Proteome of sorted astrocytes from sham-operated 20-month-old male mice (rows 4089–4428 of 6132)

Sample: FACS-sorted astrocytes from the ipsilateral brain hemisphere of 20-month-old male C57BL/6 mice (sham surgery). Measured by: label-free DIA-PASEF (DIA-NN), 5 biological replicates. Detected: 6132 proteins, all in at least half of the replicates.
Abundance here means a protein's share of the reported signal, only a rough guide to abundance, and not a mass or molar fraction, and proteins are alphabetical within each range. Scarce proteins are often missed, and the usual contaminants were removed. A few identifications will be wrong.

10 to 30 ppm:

| gene | protein name |
| --- | --- |
| 2410002F23Rik | RIKEN cDNA 2410002F23 gene |
| Abcc4 | ATP-binding cassette sub-family C member 4 |
| Acss3 | Acyl-CoA synthetase short-chain family member 3, mitochondrial |
| Actr6 | Actin-related protein 6 |
| Adgre5 | Adhesion G protein-coupled receptor E5 |
| Adgrl3 | Adhesion G protein-coupled receptor L3 |
| Afg2b | ATPase family gene 2 protein homolog B |
| Agap1 | Arf-GAP with GTPase, ANK repeat and PH domain-containing protein 1 |
| Agpat4 | 1-acyl-sn-glycerol-3-phosphate acyltransferase delta |
| Agps | Alkyldihydroxyacetonephosphate synthase, peroxisomal |
| Ahdc1 | Transcription factor Gibbin |
| Ahi1 | Jouberin |
| Aif1 | Allograft inflammatory factor 1 |
| Akr1c13 | Aldo-keto reductase family 1 member C13 |
| Akr1c14 | 3-alpha-hydroxysteroid dehydrogenase type 1 |
| Akt1 | RAC-alpha serine/threonine-protein kinase |
| Akt1s1 | Proline-rich AKT1 substrate 1 |
| Amfr | E3 ubiquitin-protein ligase AMFR |
| Ankhd1 | Ankyrin repeat and KH domain containing 1 |
| Ankrd26 | Ankyrin repeat domain-containing protein 26 |
| Anpep | Aminopeptidase N |
| Ap1s1 | AP-1 complex subunit sigma-1A |
| Apbb1 | Amyloid beta precursor protein binding family B member 1 |
| Arap1 | Arf-GAP with Rho-GAP domain, ANK repeat and PH domain-containing protein 1 |
| Arfgef2 | Brefeldin A-inhibited guanine nucleotide-exchange protein 2 |
| Arhgap23 | Rho GTPase-activating protein 23 |
| Arhgap26 | Rho GTPase-activating protein 26 |
| Arhgef10 | Rho guanine nucleotide exchange factor 10 |
| Armc8 | Armadillo repeat-containing protein 8 |
| Atg16l1 | Autophagy-related protein 16-1 |
| Bag2 | BAG family molecular chaperone regulator 2 |
| Bbs7 | BBSome complex member BBS7 |
| Bcar1 | Breast cancer anti-estrogen resistance protein 1 |
| Bcas3 | BCAS3 microtubule associated cell migration factor |
| Bco2 | Carotenoid-cleaving dioxygenase, mitochondrial |
| Bhlhe40 | Class E basic helix-loop-helix protein 40 |
| Birc6 | Dual E2 ubiquitin-conjugating enzyme/E3 ubiquitin-protein ligase BIRC6 |
| Bmp2k | BMP-2-inducible protein kinase |
| Bod1 | Biorientation of chromosomes in cell division protein 1 |
| Camlg | Guided entry of tail-anchored proteins factor CAMLG |
| Casd1 | N-acetylneuraminate (7)9-O-acetyltransferase |
| Caskin2 | Caskin-2 |
| Casp6 | Caspase-6 |
| Cc2d1b | Coiled-coil and C2 domain-containing protein 1B |
| Ccdc39 | Coiled-coil domain-containing protein 39 |
| Cdc42bpb | Serine/threonine-protein kinase MRCK beta |
| Cdc42ep1 | Cdc42 effector protein 1 |
| Cdk13 | Cyclin-dependent kinase 13 |
| Cdk19 | Cyclin-dependent kinase 19 |
| Cdr2l | Cerebellar degeneration-related protein 2-like |
| Cebpzos | Protein CEBPZOS |
| Cfap300 | Cilia- and flagella-associated protein 300 |
| Chd8 | Chromodomain-helicase-DNA-binding protein 8 |
| Chmp7 | Charged multivesicular body protein 7 |
| Chst10 | Carbohydrate sulfotransferase 10 |
| Ciao1 | Probable cytosolic iron-sulfur protein assembly protein CIAO1 |
| Cit | Citron Rho-interacting kinase |
| Clasrp | CLK4-associating serine/arginine rich protein |
| Cldn11 | Claudin-11 |
| Clock | Circadian locomoter output cycles protein kaput |
| Cnbp | CCHC-type zinc finger nucleic acid binding protein |
| Cnot7 | CCR4-NOT transcription complex subunit 7 |
| Coil | Coilin |
| Col4a2 | Collagen alpha-2(IV) chain |
| Cop1 | E3 ubiquitin-protein ligase COP1 |
| Copz1 | Coatomer subunit zeta-1 |
| Coq8a | Atypical kinase COQ8A, mitochondrial |
| Cpne2 | Copine-2 |
| Csgalnact1 | Chondroitin sulfate N-acetylgalactosaminyltransferase 1 |
| Ctu2 | Cytoplasmic tRNA 2-thiolation protein 2 |
| Cwf19l1 | CWF19-like protein 1 |
| Cyp1a2 | Cytochrome P450 1A2 |
| D630003M21Rik | RIKEN cDNA D630003M21 gene |
| Ddx18 | ATP-dependent RNA helicase DDX18 |
| Ddx39a | ATP-dependent RNA helicase DDX39A |
| Dennd4c | DENN domain-containing protein 4C |
| Diaph1 | Protein diaphanous homolog 1 |
| Diaph2 | Protein diaphanous homolog 2 |
| Dis3l2 | DIS3-like exonuclease 2 |
| Dlgap4 | Disks large-associated protein 4 |
| Dmgdh | Dimethylglycine dehydrogenase, mitochondrial |
| Dmxl2 | DmX-like protein 2 |
| Dnaaf5 | Dynein axonemal assembly factor 5 |
| Dnajc6 | Auxilin |
| Dnlz | DNL-type zinc finger protein |
| Dnttip1 | Deoxynucleotidyltransferase terminal-interacting protein 1 |
| Dpf2 | Zinc finger protein ubi-d4 |
| Dpy19l3 | Protein C-mannosyl-transferase DPY19L3 |
| Dtx3 | Probable E3 ubiquitin-protein ligase DTX3 |
| Dym | Dymeclin |
| Dync2h1 | Cytoplasmic dynein 2 heavy chain 1 |
| Ei24 | Etoposide-induced protein 2.4 |
| Eif4ebp2 | Eukaryotic translation initiation factor 4E-binding protein 2 |
| Elp3 | Elongator complex protein 3 |
| Elp5 | Elongator complex protein 5 |
| Eno3 | Beta-enolase |
| Entpd1 | Ectonucleoside triphosphate diphosphohydrolase 1 |
| Esam | Endothelial cell-selective adhesion molecule |
| Evpl | Envoplakin |
| Exoc3l4 | Exocyst complex component 3-like protein 4 |
| Ext2 | Exostosin-2 |
| Fabp3 | Fatty acid-binding protein, heart |
| Fads6 | Fatty acid desaturase 6 |
| Fahd2a | Oxaloacetate tautomerase Fahd2a, mitochondrial |
| Fam20a | Pseudokinase FAM20A |
| Farp2 | FERM, ARHGEF and pleckstrin domain-containing protein 2 |
| Fars2 | Phenylalanine--tRNA ligase, mitochondrial |
| Fbxl20 | F-box/LRR-repeat protein 20 |
| Fbxo11 | F-box only protein 11 |
| Fbxo4 | F-box only protein 4 |
| Fcsk | L-fucose kinase |
| Fez2 | Fasciculation and elongation protein zeta-2 |
| Flad1 | FAD synthase |
| Fmn2 | Formin-2 |
| Foxk1 | Forkhead box protein K1 |
| Fzd2 | Frizzled-2 |
| Gabpb2 | GA-binding protein subunit beta-2 |
| Gak | Cyclin-G-associated kinase |
| Galnt16 | Polypeptide N-acetylgalactosaminyltransferase 16 |
| Gapdhs | Glyceraldehyde-3-phosphate dehydrogenase, testis-specific |
| Gbp7 | Guanylate-binding protein 7 |
| Gcc1 | GRIP and coiled-coil domain-containing protein 1 |
| Gla | Alpha-galactosidase A |
| Gopc | Golgi-associated PDZ and coiled-coil motif-containing protein |
| Gpaa1 | GPI-anchor transamidase component GPAA1 |
| Gramd4 | GRAM domain-containing protein 4 |
| Gria2 | Glutamate receptor 2 |
| Gstm2 | Glutathione S-transferase Mu 2 |
| Gstt2 | Glutathione S-transferase theta-2 |
| H2-K1 | H-2 class I histocompatibility antigen, K-B alpha chain |
| Hck | Tyrosine-protein kinase HCK |
| Hdac8 | Histone deacetylase 8 |
| Htt | Huntingtin |
| Iah1 | Isoamyl acetate-hydrolyzing esterase 1 homolog |
| Iap | IgE-binding protein |
| Ifit1 | Antiviral innate immune response effector IFIT1 |
| Ift25 | Intraflagellar transport protein 25 homolog |
| Ift81 | Intraflagellar transport protein 81 homolog |
| Igfbp7 | Insulin-like growth factor-binding protein 7 |
| Ikbkg | NF-kappa-B essential modulator |
| Ints4 | Integrator complex subunit 4 |
| Ints6 | Integrator complex subunit 6 |
| Itprid2 | Protein ITPRID2 |
| Kank2 | KN motif and ankyrin repeat domain-containing protein 2 |
| Kank3 | KN motif and ankyrin repeat domain-containing protein 3 |
| Lin7a | Protein lin-7 homolog A |
| Lonp2 | Lon protease homolog 2, peroxisomal |
| Lrrc40 | Leucine-rich repeat-containing protein 40 |
| Maea | E3 ubiquitin-protein transferase MAEA |
| Man1a1 | Mannosyl-oligosaccharide 1,2-alpha-mannosidase IA |
| Map2k4 | Dual specificity mitogen-activated protein kinase kinase 4 |
| Map4k5 | Mitogen-activated protein kinase kinase kinase kinase 5 |
| Mapk14 | Mitogen-activated protein kinase 14 |
| Mark3 | MAP/microtubule affinity-regulating kinase 3 |
| Mars2 | Methionine--tRNA ligase, mitochondrial |
| Mcrip2 | MAPK regulated corepressor interacting protein 2 |
| Med1 | Mediator of RNA polymerase II transcription subunit 1 |
| Med17 | Mediator of RNA polymerase II transcription subunit 17 |
| Med24 | Mediator of RNA polymerase II transcription subunit 24 |
| Med25 | Mediator of RNA polymerase II transcription subunit 25 |
| Med4 | Mediator of RNA polymerase II transcription subunit 4 |
| Med9 | Mediator of RNA polymerase II transcription subunit 9 |
| Mettl14 | N(6)-adenosine-methyltransferase non-catalytic subunit METTL14 |
| Mgat5 | Alpha-1,6-mannosylglycoprotein 6-beta-N-acetylglucosaminyltransferase A |
| Mios | GATOR2 complex protein MIOS |
| Mmaa | Methylmalonic aciduria type A homolog, mitochondrial |
| Mnat1 | CDK-activating kinase assembly factor MAT1 |
| Mon2 | Protein MON2 homolog |
| Mphosph10 | U3 small nucleolar ribonucleoprotein protein MPP10 |
| Mrpl17 | Large ribosomal subunit protein bL17m |
| Mrpl19 | Large ribosomal subunit protein bL19m |
| Mrpl22 | Large ribosomal subunit protein uL22m |
| Mrpl3 | Large ribosomal subunit protein uL3m |
| Mrpl4 | Large ribosomal subunit protein uL4m |
| Mrpl47 | Large ribosomal subunit protein uL29m |
| Mrpl50 | Large ribosomal subunit protein mL50 |
| Msh2 | DNA mismatch repair protein Msh2 |
| Mtcl2 | Microtubule cross-linking factor 2 |
| Mthfsl | 5-formyltetrahydrofolate cyclo-ligase |
| Mtnd4 | NADH-ubiquinone oxidoreductase chain 4 |
| Myo1d | Unconventional myosin-Id |
| Naa15 | N-alpha-acetyltransferase 15, NatA auxiliary subunit |
| Naa25 | N-alpha-acetyltransferase 25, NatB auxiliary subunit |
| Naa30 | N-alpha-acetyltransferase 30 |
| Naa38 | N-alpha-acetyltransferase 38, NatC auxiliary subunit |
| Nars2 | Asparaginyl-tRNA synthetase |
| Nat8f4 | N-acetyltransferase 8 (GCN5-related) family member 4 |
| Ndufa4l2 | NADH dehydrogenase [ubiquinone] 1 alpha subcomplex subunit 4-like 2 |
| Ngly1 | Peptide-N(4)-(N-acetyl-beta-glucosaminyl)asparagine amidase |
| Nlrx1 | NLR family member X1 |
| Nme7 | Nucleoside diphosphate kinase homolog 7 |
| Nrcam | Neuronal cell adhesion molecule |
| Nsd3 | Histone-lysine N-methyltransferase NSD3 |
| Nubpl | Iron-sulfur cluster transfer protein NUBPL |
| Nudt16 | U8 snoRNA-decapping enzyme |
| Ogfod1 | Prolyl 3-hydroxylase OGFOD1 |
| Otulin | Ubiquitin thioesterase otulin |
| Pag1 | Phosphoprotein associated with glycosphingolipid-enriched microdomains 1 |
| Palld | Palladin |
| Pcf11 | Pre-mRNA cleavage complex 2 protein Pcf11 |
| Pcid2 | PCI domain-containing protein 2 |
| Pdpr | Pyruvate dehydrogenase phosphatase regulatory subunit, mitochondrial |
| Pdzd8 | PDZ domain-containing protein 8 |
| Pex3 | Peroxisomal biogenesis factor 3 |
| Phax | Phosphorylated adapter RNA export protein |
| Phf10 | PHD finger protein 10 |
| Phykpl | 5-phosphohydroxy-L-lysine phospho-lyase |
| Pias1 | E3 SUMO-protein ligase PIAS1 |
| Pibf1 | Progesterone immunomodulatory binding factor 1 |
| Pigk | GPI-anchor transamidase |
| Pin4 | Peptidyl-prolyl cis-trans isomerase NIMA-interacting 4 |
| Pipox | Peroxisomal sarcosine oxidase |
| Pkia | cAMP-dependent protein kinase inhibitor alpha |
| Pkn2 | Serine/threonine-protein kinase N2 |
| Plekhb1 | Pleckstrin homology domain-containing family B member 1 |
| Plekhf1 | Pleckstrin homology domain-containing family F member 1 |
| Pnpla8 | Calcium-independent phospholipase A2-gamma |
| Pole3 | DNA polymerase epsilon subunit 3 |
| Polr3a | DNA-directed RNA polymerase subunit |
| Ppfia1 | Ppfia1 protein |
| Ppil2 | RING-type E3 ubiquitin-protein ligase PPIL2 |
| Ppil4 | Peptidyl-prolyl cis-trans isomerase-like 4 |
| Ppp1r12c | Protein phosphatase 1 regulatory subunit 12C |
| Ppp1r8 | Nuclear inhibitor of protein phosphatase 1 |
| Prdm2 | PR domain zinc finger protein 2 |
| Prkacb | cAMP-dependent protein kinase catalytic subunit beta |
| Prkag1 | 5'-AMP-activated protein kinase subunit gamma-1 |
| Prkdc | DNA-dependent protein kinase catalytic subunit |
| Prune1 | Exopolyphosphatase PRUNE1 |
| Prxl2b | Prostamide/prostaglandin F synthase |
| Psd3 | PH and SEC7 domain-containing protein 3 |
| Psmb10 | Proteasome subunit beta type-10 |
| Ptpn13 | Tyrosine-protein phosphatase non-receptor type 13 |
| Ptprd | Receptor-type tyrosine-protein phosphatase delta |
| Pum2 | Pumilio homolog 2 |
| Q922M7 | Ashwin |
| Rab34 | Ras-related protein Rab-34 |
| Rabep2 | Rab GTPase-binding effector protein 2 |
| Ranbp9 | Ran-binding protein 9 |
| Rbks | Ribokinase |
| Rbm33 | RNA-binding protein 33 |
| Rbm45 | RNA-binding protein 45 |
| Rbms1 | RNA-binding motif, single-stranded-interacting protein 1 |
| Rbpms2 | RNA-binding protein with multiple splicing 2 |
| Rbsn | Rabenosyn-5 |
| Rcn3 | Reticulocalbin-3 |
| Rfx4 | Transcription factor RFX4 |
| Rgcc | Regulator of cell cycle RGCC |
| Rgs20 | Regulator of G-protein signaling 20 |
| Rmnd1 | Required for meiotic nuclear division protein 1 homolog |
| Rnf141 | RING finger protein 141 |
| Rnf213 | E3 ubiquitin-protein ligase RNF213 |
| Rps6kb1 | Ribosomal protein S6 kinase beta-1 |
| Rptor | Regulatory-associated protein of mTOR |
| Rsph1 | Radial spoke head 1 homolog |
| Sbf1 | Myotubularin-related protein 5 |
| Scfd2 | Sec1 family domain-containing protein 2 |
| Serpinb5 | Serpin B5 |
| Setd3 | Actin-histidine N-methyltransferase |
| Sgf29 | SAGA-associated factor 29 |
| Sh3gl1 | Endophilin-A2 |
| Sirt3 | NAD-dependent protein deacetylase sirtuin-3 |
| Slain2 | SLAIN motif-containing protein 2 |
| Slc13a3 | Na(+)/dicarboxylate cotransporter 3 |
| Slc27a4 | Long-chain fatty acid transport protein 4 |
| Slc7a2 | Cationic amino acid transporter 2 |
| Slc9a8 | Sodium/hydrogen exchanger 8 |
| Smarcd1 | SWI/SNF-related matrix-associated actin-dependent regulator of chromatin subfamily D member 1 |
| Snx4 | Sorting nexin-4 |
| Sod3 | Extracellular superoxide dismutase [Cu-Zn] |
| Spin1 | Spindlin-1 |
| Sptbn2 | Spectrin beta chain |
| Srgap2 | SLIT-ROBO Rho GTPase-activating protein 2 |
| Srp14 | Signal recognition particle 14 kDa protein |
| Stam2 | Signal transducing adapter molecule 2 |
| Stard5 | StAR-related lipid transfer protein 5 |
| Steap3 | Metalloreductase STEAP3 |
| Stk38 | Serine/threonine-protein kinase 38 |
| Ston2 | Stonin-2 |
| Suds3 | Sin3 histone deacetylase corepressor complex component SDS3 |
| Taf5 | Transcription initiation factor TFIID subunit 5 |
| Taf6 | Transcription initiation factor TFIID subunit 6 |
| Tars2 | Threonine--tRNA ligase, mitochondrial |
| Tbl2 | Transducin beta-like protein 2 |
| Tex10 | Testis-expressed protein 10 |
| Tfeb | Transcription factor EB |
| Thnsl2 | Threonine synthase-like 2 |
| Timp3 | Metalloproteinase inhibitor 3 |
| Tm9sf1 | Transmembrane 9 superfamily member 1 |
| Tmbim6 | Bax inhibitor 1 |
| Tmem168 | Transmembrane protein 168 |
| Tmem33 | Transmembrane protein 33 |
| Toe1 | Target of EGR1 protein 1 |
| Tor1a | Torsin-1A |
| Tor1b | Torsin-1B |
| Tpd52l1 | Tumor protein D53 |
| Trappc11 | Trafficking protein particle complex subunit 11 |
| Trim25 | E3 ubiquitin/ISG15 ligase TRIM25 |
| Tssc4 | U5 small nuclear ribonucleoprotein TSSC4 |
| Ttpa | Alpha-tocopherol transfer protein |
| Txlna | Alpha-taxilin |
| Ubp1 | Upstream-binding protein 1 |
| Ubr7 | Putative E3 ubiquitin-protein ligase UBR7 |
| Use1 | Vesicle transport protein USE1 |
| Usf2 | Upstream stimulatory factor 2 |
| Usp24 | Ubiquitin carboxyl-terminal hydrolase 24 |
| Vasp | Vasodilator-stimulated phosphoprotein |
| Vgf | Neurosecretory protein VGF |
| Vps13c | Intermembrane lipid transfer protein VPS13C |
| Vps13d | Vacuolar protein sorting 13D |
| Vps37a | Vacuolar protein sorting-associated protein 37A |
| Wdr19 | WD repeat-containing protein 19 |
| Wdr3 | WD repeat-containing protein 3 |
| Wdr35 | WD repeat-containing protein 35 |
| Wdr36 | WD repeat domain 36 |
| Wdr43 | WD repeat-containing protein 43 |
| Wdr44 | WD repeat-containing protein 44 |
| Wdr45 | WD repeat domain phosphoinositide-interacting protein 4 |
| Wdr45b | WD repeat domain phosphoinositide-interacting protein 3 |
| Wdr54 | WD repeat-containing protein 54 |
| Wdr74 | WD repeat-containing protein 74 |
| Wdr91 | WD repeat-containing protein 91 |
| Xpo5 | Exportin-5 |
| Xpr1 | Solute carrier family 53 member 1 |
| Xrcc1 | DNA repair protein XRCC1 |
| Xrn1 | 5'-3' exoribonuclease 1 |
| Yipf5 | Protein YIPF5 |
| Yju2 | Splicing factor YJU2 |
| Ypel5 | Protein yippee-like 5 |
| Ythdf1 | YTH domain-containing family protein 1 |
| Zbtb45 | Zinc finger and BTB domain-containing protein 45 |
| Zc3h13 | Zinc finger CCCH domain-containing protein 13 |
| Zc3h15 | Zinc finger CCCH domain-containing protein 15 |
| Zc3hav1 | Zinc finger CCCH-type antiviral protein 1 |
| Zfa |  |
| Zfp91 | E3 ubiquitin-protein ligase ZFP91 |
| Zfpl1 | Zinc finger protein-like 1 |
| Znf318 | Zinc finger protein 318 |
| Zranb2 | Zinc finger Ran-binding domain-containing protein 2 |
| Zyg11b | Protein zyg-11 homolog B |